## Chlorocebus sabaeus GTF2B (General transcription factor IIB)

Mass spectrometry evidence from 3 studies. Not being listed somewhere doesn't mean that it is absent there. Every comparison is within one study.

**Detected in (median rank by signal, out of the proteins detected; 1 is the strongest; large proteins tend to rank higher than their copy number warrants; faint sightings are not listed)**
- Vero E6 cells	no. 1700 of 5100 (2 studies, 380 to 2900)
- COS-7 cells	no. 2300 of 7900 (1 study)
- Vero E6 cells (Chlorocebus sabaeus with Severe acute respiratory syndrome coronavirus 2)	no. 2000 of 5200 (2 studies, 1100 to 2900)